== sordd2, RING-type E3 ubiquitin transferase, Drosophila melanogaster ==

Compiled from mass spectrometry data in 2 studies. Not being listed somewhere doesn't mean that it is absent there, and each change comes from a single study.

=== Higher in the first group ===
heterozygous atg2 mutation vs mtDNA mutator alone [whole third instar Drosophila melanogaster larvae]: 1.6× (n=4)

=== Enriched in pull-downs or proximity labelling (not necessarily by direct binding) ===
Golgi Mgat2-TurboID vs lacZ without TurboID [NeutrAvidin pull-downs of biotinylated proteins from fat body of non-ablated Drosophila melanogaster larvae, sampled at the 0 h time point]: quantified only in Golgi Mgat2-TurboID (n=3)
cytosolic V5-TurboID vs lacZ without TurboID [NeutrAvidin pull-downs of biotinylated proteins from fat body of non-ablated Drosophila melanogaster larvae, sampled at the 0 h time point]: quantified only in cytosolic V5-TurboID (n=3)
Golgi Mgat2-TurboID vs lacZ without TurboID [NeutrAvidin pull-downs of biotinylated proteins from fat body of non-ablated Drosophila melanogaster larvae, sampled at the 6 h time point]: quantified only in Golgi Mgat2-TurboID (n=3)